== Pseudomonas aeruginosa PA5076 (Probable binding protein component of ABC transporter) ==

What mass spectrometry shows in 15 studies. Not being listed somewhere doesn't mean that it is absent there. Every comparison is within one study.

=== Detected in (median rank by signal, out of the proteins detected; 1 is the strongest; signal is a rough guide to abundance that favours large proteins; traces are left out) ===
- cultured cells; rank 450 of 2800 (10 studies, middle half 300 to 600)
- intracellular in epithelial cells (Pseudomonas aeruginosa with Homo sapiens); rank 580 of 4200 (1 study)
- cultured cells (Pseudomonas aeruginosa with Pseudomonas phage WCHPA-P1); rank 640 of 3400 (1 study)
- cultured cells (Pseudomonas aeruginosa with Pseudomonas phage phiKZ); rank 610 of 3000 (2 studies, 340 to 880)

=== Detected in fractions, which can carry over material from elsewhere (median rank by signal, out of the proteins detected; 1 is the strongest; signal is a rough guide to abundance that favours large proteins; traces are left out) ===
- cultured cells, culture medium; rank 71 of 440 (1 study)
- cultured cells, soluble fraction; rank 360 of 2200 (1 study)

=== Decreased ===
- Pseudomonas aeruginosa clinical isolate LESB58 grown in cation-adjusted Mueller-Hinton broth | aztreonam (4 h) vs untreated 4 h control | 2.9-fold (n=4)
- Pseudomonas aeruginosa clinical isolate LESB58 grown in cation-adjusted Mueller-Hinton broth | carbenicillin (4 h) vs untreated 4 h control | 1.7-fold (n=4)
- Pseudomonas aeruginosa clinical isolate LESB58 grown in cation-adjusted Mueller-Hinton broth | piperacillin (4 h) vs untreated 4 h control | 3-fold (n=4)

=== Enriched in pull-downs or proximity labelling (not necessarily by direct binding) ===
- probe-labelled, biotin-enriched proteins from Pseudomonas aeruginosa PAO1 cells | heme probe IW02 vs DMSO | 3.5-fold (n=4)